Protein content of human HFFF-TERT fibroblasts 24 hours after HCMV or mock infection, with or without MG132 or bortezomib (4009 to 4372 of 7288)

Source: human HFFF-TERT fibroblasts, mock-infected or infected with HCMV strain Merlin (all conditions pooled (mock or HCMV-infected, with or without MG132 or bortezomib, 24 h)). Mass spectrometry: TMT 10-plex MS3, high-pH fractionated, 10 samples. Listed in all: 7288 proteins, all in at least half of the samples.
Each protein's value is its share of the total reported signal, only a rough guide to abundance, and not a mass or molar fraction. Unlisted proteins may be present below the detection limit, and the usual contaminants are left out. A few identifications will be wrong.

UL84 (Protein UL84) from Human cytomegalovirus: 48 ppm; IQSEC1 (IQ motif and SEC7 domain-containing protein 1): 48 ppm; LYPLA1 (Acyl-protein thioesterase 1): 48 ppm; WBP4 (WW domain-binding protein 4): 48 ppm; UBE4A (Ubiquitin conjugation factor E4 A): 48 ppm; COMMD9 (COMM domain-containing protein 9): 48 ppm; WDR55 (WD repeat-containing protein 55): 48 ppm; STIM2 (Stromal interaction molecule 2): 48 ppm; SECISBP2L (Selenocysteine insertion sequence-binding protein 2-like): 48 ppm; PCBP4 (Poly(rC)-binding protein 4): 47 ppm; RAB8B (Ras-related protein Rab-8B): 47 ppm; C4B (Complement C4-B): 47 ppm; UHRF2 (E3 ubiquitin-protein ligase UHRF2): 47 ppm; GSK3A (Glycogen synthase kinase-3 alpha): 47 ppm.
NIP7 (60S ribosome subunit biogenesis protein NIP7 homolog): 47 ppm; SETDB1 (Histone-lysine N-methyltransferase SETDB1): 47 ppm; BLZF1 (Golgin-45): 47 ppm; ARMC8 (Armadillo repeat-containing protein 8): 47 ppm; ALAD (Delta-aminolevulinic acid dehydratase): 47 ppm; SLC12A2 (Solute carrier family 12 member 2): 47 ppm; EXOG (Nuclease EXOG, mitochondrial): 47 ppm; PSMG2 (Proteasome assembly chaperone 2): 47 ppm; KDM1B (Lysine-specific histone demethylase 2): 47 ppm; MTM1 (Myotubularin): 47 ppm; RCC1 (Regulator of chromosome condensation): 47 ppm; MICU2 (Calcium uptake protein 2, mitochondrial): 47 ppm; ZYG11B (Protein zyg-11 homolog B): 47 ppm; AHDC1 (Transcription factor Gibbin): 47 ppm.
MTX2 (Metaxin-2): 47 ppm; TMEM51 (Transmembrane protein 51): 47 ppm; CSNK1E (Casein kinase I isoform epsilon): 47 ppm; SNF8 (Vacuolar-sorting protein SNF8): 47 ppm; MED13L (Mediator of RNA polymerase II transcription subunit 13-like): 47 ppm; SLC30A1 (Proton-coupled zinc antiporter SLC30A1): 47 ppm; R3HCC1 (R3H and coiled-coil domain-containing protein 1): 47 ppm; ANKRD44 (Serine/threonine-protein phosphatase 6 regulatory ankyrin repeat subunit B): 47 ppm; SYDE1 (Rho GTPase-activating protein SYDE1): 47 ppm; INCENP (Inner centromere protein): 47 ppm; COA4 (Cytochrome c oxidase assembly factor 4 homolog, mitochondrial): 47 ppm; MED13 (Mediator of RNA polymerase II transcription subunit 13): 47 ppm; BRCC3 (Lys-63-specific deubiquitinase BRCC36): 47 ppm; DMD (Dystrophin): 47 ppm.
CRELD1 (Protein disulfide isomerase CRELD1): 47 ppm; NGLY1 (Peptide-N(4)-(N-acetyl-beta-glucosaminyl)asparagine amidase): 47 ppm; IFT81 (Intraflagellar transport protein 81 homolog): 47 ppm; FTSJ1 (tRNA (cytidine(32)/guanosine(34)-2'-O)-methyltransferase): 47 ppm; ZNF217 (Zinc finger protein 217): 47 ppm; ZNF644 (Zinc finger protein 644): 47 ppm; STING1 (Stimulator of interferon genes protein): 47 ppm; MTHFS (5-formyltetrahydrofolate cyclo-ligase): 47 ppm; CYP27A1 (Sterol 26-hydroxylase, mitochondrial): 47 ppm; PDHX (Pyruvate dehydrogenase protein X component, mitochondrial): 47 ppm; TBCK (TBC domain-containing protein kinase-like protein): 47 ppm; BRAP (BRCA1-associated protein): 47 ppm; AK5 (Adenylate kinase isoenzyme 5): 47 ppm; CCDC12 (Coiled-coil domain-containing protein 12): 47 ppm.
IGFBP4 (Insulin-like growth factor-binding protein 4): 47 ppm; NUDT15 (Nucleotide triphosphate diphosphatase NUDT15): 47 ppm; DDX60 (Probable ATP-dependent RNA helicase DDX60): 47 ppm; KIAA0513 (Uncharacterized protein KIAA0513): 47 ppm; RL12 (Uncharacterized protein RL12) from Human cytomegalovirus: 47 ppm; SCLY (Selenocysteine lyase): 47 ppm; ZWILCH (Protein zwilch homolog): 47 ppm; GOSR2 (Golgi SNAP receptor complex member 2): 47 ppm; RABGGTA (Geranylgeranyl transferase type-2 subunit alpha): 47 ppm; EMC8 (ER membrane protein complex subunit 8): 47 ppm; WASHC3 (WASH complex subunit 3): 47 ppm; ARL6IP5 (PRA1 family protein 3): 47 ppm; CCDC43 (Coiled-coil domain-containing protein 43): 47 ppm; ERCC6 (DNA excision repair protein ERCC-6): 47 ppm.
NKAP (NF-kappa-B-activating protein): 47 ppm; PPP2R5C (Serine/threonine-protein phosphatase 2A 56 kDa regulatory subunit gamma isoform): 47 ppm; SEC61A1 (Protein transport protein Sec61 subunit alpha isoform 1): 47 ppm; INTS12 (Integrator complex subunit 12): 46 ppm; AP4E1 (AP-4 complex subunit epsilon-1): 46 ppm; VPS26B (Vacuolar protein sorting-associated protein 26B): 46 ppm; PEX11B (Peroxisomal membrane protein 11B): 46 ppm; TOX4 (TOX high mobility group box family member 4): 46 ppm; JUNB (Transcription factor JunB): 46 ppm; HNMT (Histamine N-methyltransferase): 46 ppm; PSPH (Phosphoserine phosphatase): 46 ppm; SRXN1 (Sulfiredoxin-1): 46 ppm; GPSM2 (G-protein-signaling modulator 2): 46 ppm; WDR33 (pre-mRNA 3' end processing protein WDR33): 46 ppm.
TRAPPC5 (Trafficking protein particle complex subunit 5): 46 ppm; MTCH1 (Mitochondrial carrier homolog 1): 46 ppm; ITPRIP (Inositol 1,4,5-trisphosphate receptor-interacting protein): 46 ppm; CHMP3 (Charged multivesicular body protein 3): 46 ppm; VPS36 (Vacuolar protein-sorting-associated protein 36): 46 ppm; PFKFB3 (6-phosphofructo-2-kinase/fructose-2,6-bisphosphatase 3): 46 ppm; TMEM35A (Novel acetylcholine receptor chaperone): 46 ppm; OASL (2'-5'-oligoadenylate synthase-like protein): 46 ppm; MT2A (Metallothionein-2): 46 ppm; ZFPL1 (Zinc finger protein-like 1): 46 ppm; RSL24D1 (Probable ribosome biogenesis protein RLP24): 46 ppm; DPP7 (Dipeptidyl peptidase 2): 46 ppm; SLC38A2 (Sodium-coupled neutral amino acid symporter 2): 46 ppm; RREB1 (Ras-responsive element-binding protein 1): 46 ppm.
NAPRT (Nicotinate phosphoribosyltransferase): 46 ppm; KRT8 (Keratin, type II cytoskeletal 8): 46 ppm; ZBTB21 (Zinc finger and BTB domain-containing protein 21): 46 ppm; JPH2 (Junctophilin-2): 46 ppm; UBE2L6 (Ubiquitin/ISG15-conjugating enzyme E2 L6): 46 ppm; NUBP1 (Cytosolic Fe-S cluster assembly factor NUBP1): 46 ppm; MFN2 (Mitofusin-2): 46 ppm; DUSP12 (Dual specificity protein phosphatase 12): 46 ppm; NMNAT1 (Nicotinamide/nicotinic acid mononucleotide adenylyltransferase 1): 46 ppm; DEGS1 (Sphingolipid delta(4)-desaturase DES1): 46 ppm; NT5C (5'(3')-deoxyribonucleotidase, cytosolic type): 46 ppm; OXTR (Oxytocin receptor): 46 ppm; MLLT1 (Protein ENL): 46 ppm; HECW2 (E3 ubiquitin-protein ligase HECW2): 46 ppm.
AP5Z1 (AP-5 complex subunit zeta-1): 46 ppm; CACTIN (Splicing factor Cactin): 46 ppm; PPCS (Phosphopantothenate--cysteine ligase): 46 ppm; SETX (Probable helicase senataxin): 46 ppm; SLC27A1 (Long-chain fatty acid transport protein 1): 46 ppm; NCKIPSD (NCK-interacting protein with SH3 domain): 46 ppm; ATM (Serine-protein kinase ATM): 46 ppm; CD46 (Membrane cofactor protein): 46 ppm; SERPINB9 (Serpin B9): 46 ppm; ZFAND3 (AN1-type zinc finger protein 3): 46 ppm; STAT5A (Signal transducer and activator of transcription 5A): 46 ppm; RPTOR (Regulatory-associated protein of mTOR): 46 ppm; SMYD5 (Protein-lysine N-trimethyltransferase SMYD5): 46 ppm; UBE2C (Ubiquitin-conjugating enzyme E2 C): 46 ppm.
SSR4 (Translocon-associated protein subunit delta): 46 ppm; PPIP5K1 (Inositol hexakisphosphate and diphosphoinositol-pentakisphosphate kinase 1): 46 ppm; VPS4A (Vacuolar protein sorting-associated protein 4A): 46 ppm; GSE1 (Genetic suppressor element 1): 45 ppm; BPGM (Bisphosphoglycerate mutase): 45 ppm; RBBP9 (Serine hydrolase RBBP9): 45 ppm; CBLB (E3 ubiquitin-protein ligase CBL-B): 45 ppm; CERS2 (Ceramide synthase 2): 45 ppm; RPP38 (Ribonuclease P protein subunit p38): 45 ppm; RSPRY1 (RING finger and SPRY domain-containing protein 1): 45 ppm; SSNA1 (Microtubule nucleation factor SSNA1): 45 ppm; SARS2 (Serine--tRNA ligase, mitochondrial): 45 ppm; YTHDF1 (YTH domain-containing family protein 1): 45 ppm; FADD (FAS-associated death domain protein): 45 ppm.
DIAPH3 (Protein diaphanous homolog 3): 45 ppm; RPAP2 (Putative RNA polymerase II subunit B1 CTD phosphatase RPAP2): 45 ppm; SLC25A11 (Mitochondrial 2-oxoglutarate/malate carrier protein): 45 ppm; CEP131 (Centrosomal protein of 131 kDa): 45 ppm; IRS1 (Insulin receptor substrate 1): 45 ppm; MAPK10 (Mitogen-activated protein kinase 10): 45 ppm; CENPB (Major centromere autoantigen B): 45 ppm; SAAL1 (Protein SAAL1): 45 ppm; H1-1 (Histone H1.1): 45 ppm; CASP8 (Caspase-8): 45 ppm; IPO8 (Importin-8): 45 ppm; SNRPE (Small nuclear ribonucleoprotein E): 45 ppm; EMC2 (ER membrane protein complex subunit 2): 45 ppm; BIRC2 (Baculoviral IAP repeat-containing protein 2): 45 ppm.
NDUFB6 (NADH dehydrogenase [ubiquinone] 1 beta subcomplex subunit 6): 45 ppm; SPC24 (Kinetochore protein Spc24): 45 ppm; ZSWIM8 (Zinc finger SWIM domain-containing protein 8): 45 ppm; PIP4K2C (Phosphatidylinositol 5-phosphate 4-kinase type-2 gamma): 45 ppm; MYEF2 (Myelin expression factor 2): 45 ppm; CEBPB (CCAAT/enhancer-binding protein beta): 45 ppm; MAGT1 (Dolichyl-diphosphooligosaccharide--protein glycosyltransferase subunit MAGT1): 45 ppm; STX8 (Syntaxin-8): 45 ppm; CISD2 (CDGSH iron-sulfur domain-containing protein 2): 45 ppm; FZD1 (Frizzled-1): 45 ppm; NELFB (Negative elongation factor B): 45 ppm; PLXNA3 (Plexin-A3): 45 ppm; NDUFB9 (NADH dehydrogenase [ubiquinone] 1 beta subcomplex subunit 9): 45 ppm; STRN4 (Striatin-4): 45 ppm.
MED15 (Mediator of RNA polymerase II transcription subunit 15): 45 ppm; POLR1E (DNA-directed RNA polymerase I subunit RPA49): 45 ppm; C12orf57 (Protein C10): 45 ppm; DNAJB2 (DnaJ homolog subfamily B member 2): 45 ppm; ZFAND2A (AN1-type zinc finger protein 2A): 45 ppm; RAPGEF2 (Rap guanine nucleotide exchange factor 2): 45 ppm; UBAC1 (Ubiquitin-associated domain-containing protein 1): 45 ppm; PFDN4 (Prefoldin subunit 4): 45 ppm; UL38 (Apoptosis inhibitor UL38) from Human cytomegalovirus: 45 ppm; ATP6V1B1 (V-type proton ATPase subunit B, kidney isoform): 45 ppm; NOL3 (Nucleolar protein 3): 45 ppm; PPP4R3B (Serine/threonine-protein phosphatase 4 regulatory subunit 3B): 45 ppm; MCRS1 (Microspherule protein 1): 45 ppm; EXOSC8 (Exosome complex component RRP43): 45 ppm.
ZGPAT (Zinc finger CCCH-type with G patch domain-containing protein): 45 ppm; FN3KRP (Ketosamine-3-kinase): 45 ppm; NUDCD2 (NudC domain-containing protein 2): 45 ppm; MICOS13 (MICOS complex subunit MIC13): 45 ppm; MRPS23 (Small ribosomal subunit protein mS23): 45 ppm; FGFR1 (Fibroblast growth factor receptor 1): 45 ppm; TMT1A (Thiol S-methyltransferase TMT1A): 45 ppm; IGF1R (Insulin-like growth factor 1 receptor): 45 ppm; MIEN1 (Migration and invasion enhancer 1): 45 ppm; BMP2K (BMP-2-inducible protein kinase): 45 ppm; SYNJ2BP (Synaptojanin-2-binding protein): 44 ppm; COQ10B (Coenzyme Q-binding protein COQ10 homolog B, mitochondrial): 44 ppm; EIPR1 (EARP and GARP complex-interacting protein 1): 44 ppm; SIRPA (Tyrosine-protein phosphatase non-receptor type substrate 1): 44 ppm.
ERCC6L (DNA excision repair protein ERCC-6-like): 44 ppm; HPCAL1 (Hippocalcin-like protein 1): 44 ppm; AASS (Alpha-aminoadipic semialdehyde synthase, mitochondrial): 44 ppm; DCUN1D3 (DCN1-like protein 3): 44 ppm; IPO4 (Importin-4): 44 ppm; UL98 (Alkaline nuclease) from Human cytomegalovirus: 44 ppm; MSI2 (RNA-binding protein Musashi homolog 2): 44 ppm; MEIS2 (Homeobox protein Meis2): 44 ppm; FMNL1 (Formin-like protein 1): 44 ppm; CEP41 (Centrosomal protein of 41 kDa): 44 ppm; RPRD1B (Regulation of nuclear pre-mRNA domain-containing protein 1B): 44 ppm; PDGFRA (Platelet-derived growth factor receptor alpha): 44 ppm; FASTKD2 (FAST kinase domain-containing protein 2, mitochondrial): 44 ppm; ERCC2 (General transcription and DNA repair factor IIH helicase subunit XPD): 44 ppm.
TNFAIP2 (Tumor necrosis factor alpha-induced protein 2): 44 ppm; SMG6 (Telomerase-binding protein EST1A): 44 ppm; TMEM11 (Transmembrane protein 11, mitochondrial): 44 ppm; ZFP91 (E3 ubiquitin-protein ligase ZFP91): 44 ppm; ZNF532 (Zinc finger protein 532): 44 ppm; SOWAHC (Ankyrin repeat domain-containing protein SOWAHC): 44 ppm; SIK3 (Serine/threonine-protein kinase SIK3): 44 ppm; ALS2 (Alsin): 44 ppm; TNRC6A (Trinucleotide repeat-containing gene 6A protein): 44 ppm; TPP1 (Tripeptidyl-peptidase 1): 44 ppm; MRPS12 (Small ribosomal subunit protein uS12m): 44 ppm; MZT2A (Mitotic-spindle organizing protein 2A): 44 ppm; GSPT2 (Eukaryotic peptide chain release factor GTP-binding subunit ERF3B): 44 ppm; MAST4 (Microtubule-associated serine/threonine-protein kinase 4): 44 ppm.
TRIM5 (Tripartite motif-containing protein 5): 44 ppm; ZFYVE21 (Zinc finger FYVE domain-containing protein 21): 44 ppm; RPS6KB1 (Ribosomal protein S6 kinase beta-1): 44 ppm; NCOA6 (Nuclear receptor coactivator 6): 44 ppm; FAR1 (Fatty acyl-CoA reductase 1): 44 ppm; SPG7 (Mitochondrial inner membrane m-AAA protease component paraplegin): 44 ppm; MAP3K3 (Mitogen-activated protein kinase kinase kinase 3): 44 ppm; CRBN (Protein cereblon): 44 ppm; CBLL1 (E3 ubiquitin-protein ligase Hakai): 44 ppm; TIMM13 (Mitochondrial import inner membrane translocase subunit Tim13): 44 ppm; MAPKAPK3 (MAP kinase-activated protein kinase 3): 44 ppm; PHC3 (Polyhomeotic-like protein 3): 44 ppm; ANKMY2 (Ankyrin repeat and MYND domain-containing protein 2): 43 ppm; MTA3 (Metastasis-associated protein MTA3): 43 ppm.
EMC4 (ER membrane protein complex subunit 4): 43 ppm; SLC44A1 (Choline transporter-like protein 1): 43 ppm; TBC1D10A (TBC1 domain family member 10A): 43 ppm; NFKBIB (NF-kappa-B inhibitor beta): 43 ppm; MZT2B (Mitotic-spindle organizing protein 2B): 43 ppm; LOXL1 (Lysyl oxidase homolog 1): 43 ppm; PIAS1 (E3 SUMO-protein ligase PIAS1): 43 ppm; PDZD11 (PDZ domain-containing protein 11): 43 ppm; CCNH (Cyclin-H): 43 ppm; RMND1 (Required for meiotic nuclear division protein 1 homolog): 43 ppm; NAGA (Alpha-N-acetylgalactosaminidase): 43 ppm; ABHD12 (Lysophosphatidylserine lipase ABHD12): 43 ppm; CYB5A (Cytochrome b5): 43 ppm; GHDC (GH3 domain-containing protein): 43 ppm.
NCOA3 (Nuclear receptor coactivator 3): 43 ppm; POGLUT2 (Protein O-glucosyltransferase 2): 43 ppm; PAG1 (Phosphoprotein associated with glycosphingolipid-enriched microdomains 1): 43 ppm; ELL (RNA polymerase II elongation factor ELL): 43 ppm; PCCB (Propionyl-CoA carboxylase beta chain, mitochondrial): 43 ppm; SS18 (Protein SSXT): 43 ppm; AXL (Tyrosine-protein kinase receptor UFO): 43 ppm; DCXR (L-xylulose reductase): 43 ppm; COPS7A (COP9 signalosome complex subunit 7a): 43 ppm; KNOP1 (Lysine-rich nucleolar protein 1): 43 ppm; SCAMP3 (Secretory carrier-associated membrane protein 3): 43 ppm; OTULIN (Ubiquitin thioesterase otulin): 43 ppm; ISOC2 (Isochorismatase domain-containing protein 2): 43 ppm; CDCA8 (Borealin): 43 ppm.
WDFY3 (WD repeat and FYVE domain-containing protein 3): 43 ppm; POLR3E (DNA-directed RNA polymerase III subunit RPC5): 43 ppm; TOP3B (DNA topoisomerase 3-beta-1): 43 ppm; RFC3 (Replication factor C subunit 3): 43 ppm; CDK6 (Cyclin-dependent kinase 6): 43 ppm; CD55 (Complement decay-accelerating factor): 43 ppm; GPRIN1 (G protein-regulated inducer of neurite outgrowth 1): 43 ppm; NFU1 (NFU1 iron-sulfur cluster scaffold homolog, mitochondrial): 43 ppm; NIT1 (Deaminated glutathione amidase): 43 ppm; NFIL3 (Nuclear factor interleukin-3-regulated protein): 43 ppm; RFX1 (MHC class II regulatory factor RFX1): 43 ppm; LARP6 (La-related protein 6): 43 ppm; SUDS3 (Sin3 histone deacetylase corepressor complex component SDS3): 43 ppm; MARK1 (Serine/threonine-protein kinase MARK1): 43 ppm.
ORC3 (Origin recognition complex subunit 3): 43 ppm; MYL9 (Myosin regulatory light polypeptide 9): 43 ppm; MAEA (E3 ubiquitin-protein transferase MAEA): 43 ppm; RELB (Transcription factor RelB): 42 ppm; GAA (Lysosomal alpha-glucosidase): 42 ppm; DNAJC19 (Mitochondrial import inner membrane translocase subunit TIM14): 42 ppm; TMTC1 (Protein O-mannosyl-transferase TMTC1): 42 ppm; CINP (Cyclin-dependent kinase 2-interacting protein): 42 ppm; DNAJB9 (DnaJ homolog subfamily B member 9): 42 ppm; FRMD6 (FERM domain-containing protein 6): 42 ppm; RBMS1 (RNA-binding motif, single-stranded-interacting protein 1): 42 ppm; BMPR2 (Bone morphogenetic protein receptor type-2): 42 ppm; TRAPPC6B (Trafficking protein particle complex subunit 6B): 42 ppm; IRS2 (Insulin receptor substrate 2): 42 ppm.
SIPA1 (Signal-induced proliferation-associated protein 1): 42 ppm; MRPS10 (Small ribosomal subunit protein uS10m): 42 ppm; NCK2 (Cytoplasmic protein NCK2): 42 ppm; PQBP1 (Polyglutamine-binding protein 1): 42 ppm; NCBP3 (Nuclear cap-binding protein subunit 3): 42 ppm; FRMD4A (FERM domain-containing protein 4A): 42 ppm; FOCAD (Focadhesin): 42 ppm; EHMT1 (Histone-lysine N-methyltransferase EHMT1): 42 ppm; SETD7 (Histone-lysine N-methyltransferase SETD7): 42 ppm; RRP7A (Ribosomal RNA-processing protein 7 homolog A): 42 ppm; OSBPL2 (Oxysterol-binding protein-related protein 2): 42 ppm; SPPL2A (Signal peptide peptidase-like 2A): 42 ppm; SMG5 (Nonsense-mediated mRNA decay factor SMG5): 42 ppm; GPD1L (Glycerol-3-phosphate dehydrogenase 1-like protein): 42 ppm.
DCK (Deoxycytidine kinase): 42 ppm; TRIT1 (tRNA dimethylallyltransferase): 42 ppm; WASF3 (Actin-binding protein WASF3): 42 ppm; RALA (Ras-related protein Ral-A): 42 ppm; DHRS1 (Dehydrogenase/reductase SDR family member 1): 42 ppm; ZNHIT2 (Zinc finger HIT domain-containing protein 2): 42 ppm; UFSP2 (Ufm1-specific protease 2): 42 ppm; MRPL49 (Large ribosomal subunit protein mL49): 42 ppm; NDUFB4 (NADH dehydrogenase [ubiquinone] 1 beta subcomplex subunit 4): 42 ppm; SURF2 (Surfeit locus protein 2): 42 ppm; POLD2 (DNA polymerase delta subunit 2): 42 ppm; CFH (Complement factor H): 42 ppm; TCEA3 (Transcription elongation factor A protein 3): 42 ppm; SPIN1 (Spindlin-1): 42 ppm.
MBOAT7 (Membrane-bound acylglycerophosphatidylinositol O-acyltransferase MBOAT7): 42 ppm; Mgu (Uroporphyrinogen-III synthase): 42 ppm; FAM76A (Protein FAM76A): 42 ppm; MYO15A (Unconventional myosin-XV): 42 ppm; THEM4 (Acyl-coenzyme A thioesterase THEM4): 42 ppm; EFEMP1 (EGF-containing fibulin-like extracellular matrix protein 1): 42 ppm; MTSS2 (Protein MTSS 2): 42 ppm; FZD6 (Frizzled-6): 42 ppm; HPS5 (BLOC-2 complex member HPS5): 42 ppm; AKT3 (RAC-gamma serine/threonine-protein kinase): 41 ppm; BABAM2 (BRISC and BRCA1-A complex member 2): 41 ppm; PNPLA8 (Calcium-independent phospholipase A2-gamma): 41 ppm; TRIM23 (E3 ubiquitin-protein ligase TRIM23): 41 ppm; SLC17A5 (Sialin): 41 ppm.
HACD3 (Very-long-chain (3R)-3-hydroxyacyl-CoA dehydratase 3): 41 ppm; H1-4 (Histone H1.4): 41 ppm; GPC6 (Glypican-6): 41 ppm; TRPS1 (Zinc finger transcription factor Trps1): 41 ppm; LTO1 (Protein LTO1 homolog): 41 ppm; PUM2 (Pumilio homolog 2): 41 ppm; TST (Thiosulfate sulfurtransferase): 41 ppm; ORC4 (Origin recognition complex subunit 4): 41 ppm; ALG2 (Alpha-1,3/1,6-mannosyltransferase ALG2): 41 ppm; MRTFA (Myocardin-related transcription factor A): 41 ppm; PCCA (Propionyl-CoA carboxylase alpha chain, mitochondrial): 41 ppm; CTNNAL1 (Alpha-catulin): 41 ppm; MAN1B1 (Endoplasmic reticulum mannosyl-oligosaccharide 1,2-alpha-mannosidase): 41 ppm; SREK1 (Splicing regulatory glutamine/lysine-rich protein 1): 41 ppm.
RBFOX2 (RNA binding protein fox-1 homolog 2): 41 ppm; DNAJB6 (DnaJ homolog subfamily B member 6): 41 ppm; VPS26C (Vacuolar protein sorting-associated protein 26C): 41 ppm; HDGFL3 (Hepatoma-derived growth factor-related protein 3): 41 ppm; ANKS3 (Ankyrin repeat and SAM domain-containing protein 3): 41 ppm; ENDOG (Endonuclease G, mitochondrial): 41 ppm; NECAP1 (Adaptin ear-binding coat-associated protein 1): 41 ppm; RRM2B (Ribonucleoside-diphosphate reductase subunit M2 B): 41 ppm; ATG14 (Beclin 1-associated autophagy-related key regulator): 41 ppm; RIPK2 (Receptor-interacting serine/threonine-protein kinase 2): 41 ppm; ABI2 (Abl interactor 2): 41 ppm; SNRPD1 (Small nuclear ribonucleoprotein Sm D1): 41 ppm; NBR1 (Next to BRCA1 gene 1 protein): 41 ppm; RUFY3 (Protein RUFY3): 41 ppm.